AIM17, Probable oxidoreductase AIM17 in Saccharomyces cerevisiae

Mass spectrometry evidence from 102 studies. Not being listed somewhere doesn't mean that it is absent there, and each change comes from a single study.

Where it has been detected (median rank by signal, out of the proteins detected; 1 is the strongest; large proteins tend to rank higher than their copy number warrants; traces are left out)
meiotic cells: no. 620 of 2600 (1 study)
colonies: no. 680 of 2500 (1 study)
cultured cells: no. 800 of 3000 (83 studies, middle half 530 to 1100)

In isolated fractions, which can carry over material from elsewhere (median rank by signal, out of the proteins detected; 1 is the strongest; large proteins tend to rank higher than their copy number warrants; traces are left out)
cultured cells, mitochondria: no. 220 of 2600 (7 studies, 52 to 310)
cultured cells, nucleus: no. 710 of 3300 (1 study)
cultured cells, soluble fraction: no. 660 of 2700 (1 study)
cultured cells, vacuoles: no. 590 of 2000 (2 studies)
cultured cells, 3,000 g pellet: no. 1100 of 3900 (1 study)
cultured cells, 1,000 g pellet: no. 1200 of 3900 (1 study)

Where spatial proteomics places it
mitochondrion: yeast cells

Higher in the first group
tunicamycin (4 h) vs untreated, in wild-type Saccharomyces cerevisiae cells grown in SCD medium: 15-fold (n=4)
rpn4 deletion vs wild type, both untreated, in wild-type Saccharomyces cerevisiae cells grown in SCD medium: 4.1-fold (n=4)
tunicamycin (4 h) vs untreated, in rpn4 deletion cells, in wild-type Saccharomyces cerevisiae cells grown in SCD medium: 4.4-fold (n=4)
37 °C for 30 min vs 25 °C, in Saccharomyces cerevisiae cultures (total lysate): 2.1-fold (n=3)
42 °C for 30 min vs 25 °C, in Saccharomyces cerevisiae cultures (total lysate): 2-fold (n=3)
37 °C for 30 min vs 25 °C, in soluble fraction of Saccharomyces cerevisiae cultures: 2.4-fold (n=6)
37 °C for 30 min then recovery at 25 °C vs 25 °C, in soluble fraction of Saccharomyces cerevisiae cultures: 2.2-fold (n=3); this study has 2 more such comparisons
nitrogen limitation (C/N 50) vs carbon limitation, in Saccharomyces cerevisiae chemostat cultures at dilution rate 0.2 per hour: 1.4-fold (n=2)
NatA knockout vs wild type, both grown on glycerol, in BY4741 yeast cells: 1.8-fold (n=3)
two-compartment scale-down system with glucose gradients vs single well-mixed chemostat, in glucose-limited chemostat cultures of Saccharomyces cerevisiae CEN.PK113-7D: 1.9-fold (n=18)
heat stress 37 °C for 30 min vs 25 °C, both with bortezomib, in Saccharomyces cerevisiae cells in culture, treated with bortezomib: 3.7-fold (n=3)
heat stress 42 °C for 30 min vs 25 °C, both with bortezomib, in Saccharomyces cerevisiae cells in culture, treated with bortezomib: 2.5-fold (n=3)
42 °C for 60 min vs 25 °C, wild type, in Saccharomyces cerevisiae cells: 4.3-fold (n=3)
37 °C for 60 min vs 25 °C, wild type, in Saccharomyces cerevisiae cells: 7.4-fold (n=3)
42 °C for 30 min vs 25 °C, control strain, in Saccharomyces cerevisiae anchor-away strain cells: 4.4-fold (n=3)
41°C for 4 h vs 25°C, in wild-type, in Saccharomyces cerevisiae BY4741 cells grown in YPD: 4.6-fold (n=3)
heat stress (39 C) vs unstressed, in formaldehyde cross-linked total lysate (low-speed clarified) of Saccharomyces cerevisiae cells expressing Myc-tagged Tpk3: 4.2-fold (n=3)
heat stress (39 C) vs unstressed, supernatant fraction, in high-speed sedimentation fractions of cross-linked lysate of Saccharomyces cerevisiae cells expressing Myc-tagged Tpk3: 4.2-fold (n=3)
2 h glycerol at 37°C vs glucose, wild type, in Saccharomyces cerevisiae BY4741 cells: 6.5-fold (n=4)
2 ug/ml tunicamycin (3 h) vs untreated, in whole-cell homogenate of Saccharomyces cerevisiae (strain SSY122) cells grown in SCD medium: 2.7-fold (n=3)
gid9 deletion vs wild type, both on glucose, in Saccharomyces cerevisiae cells: 1.6-fold (n=4)
ethanol vs glucose as carbon source, wild type, in Saccharomyces cerevisiae cells: 7.3-fold (n=4)
glucose starvation in SC medium for 20 h vs exponential growth in glucose medium, in haploid Saccharomyces cerevisiae cells grown in SCD medium: 7.8-fold (n=4)
prior heat shock vs no heat shock, 1 h glucose starvation, in haploid Saccharomyces cerevisiae cells grown in SCD medium: 3-fold (n=4)
prior heat shock vs no heat shock, 1 h glucose starvation with antimycin A, in haploid Saccharomyces cerevisiae cells grown in SCD medium: 3-fold (n=4)
prior heat shock vs no heat shock, 20 h glucose starvation with antimycin A, in haploid Saccharomyces cerevisiae cells grown in SCD medium: 4-fold (n=4)

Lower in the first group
Hsf1 depletion with Msn2/Msn4 deletion vs wild type, at 37 °C for 60 min, in Saccharomyces cerevisiae cells: 40-fold (n=2)
Hsf1 depletion with Msn2/Msn4 deletion vs wild type, at 42 °C for 60 min, in Saccharomyces cerevisiae cells: 48-fold (n=3)
Hsf1 depletion with Msn2/Msn4 deletion vs wild type, at 25 °C, in Saccharomyces cerevisiae cells: 7-fold (n=3)
Hsf1 depletion with Msn2/Msn4 deletion vs control strain, at 25 °C, in Saccharomyces cerevisiae anchor-away strain cells: 12-fold (n=3); this study has 2 more such comparisons
2 h recovery vs YPE growth, wild type, in Saccharomyces cerevisiae cells: 1.7-fold (n=3)
antimycin A vs no antimycin A, 20 h glucose starvation, in haploid Saccharomyces cerevisiae cells grown in SCD medium: 10-fold (n=4)
strain YSy764 vs wild-type BY4741, both in SC medium, in Saccharomyces cerevisiae cells: 2.4-fold (n=3)

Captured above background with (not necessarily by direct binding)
HA-PUB1 mutant N pull-down vs background control pull-down, in anti-HA pull-downs from Saccharomyces cerevisiae cell lysates: 3.2-fold (n=5)
intermembrane space APEX vs no APEX, wild type, in streptavidin pull-downs of biotinylated proteins from isolated mitochondria of Saccharomyces cerevisiae: 6.9-fold (n=4)